CELE_Y65A5A.2 Glycoprotein, Caenorhabditis elegans

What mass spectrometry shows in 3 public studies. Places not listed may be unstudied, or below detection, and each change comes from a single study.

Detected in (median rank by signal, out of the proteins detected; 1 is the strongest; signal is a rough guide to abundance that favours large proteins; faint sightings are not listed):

  whole organism | no. 3700 of 5300 (1 study)

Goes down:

  ufd-3 mutant vs wild type [whole Caenorhabditis elegans worms]: 2.4× (n=3)

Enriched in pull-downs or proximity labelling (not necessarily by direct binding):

  SUTU-7::TurboID pull-down vs rab-3 promoter TurboID control pull-down [streptavidin pull-downs from whole-worm lysates of Caenorhabditis elegans]: quantified only in SUTU-7 TurboID (n=3)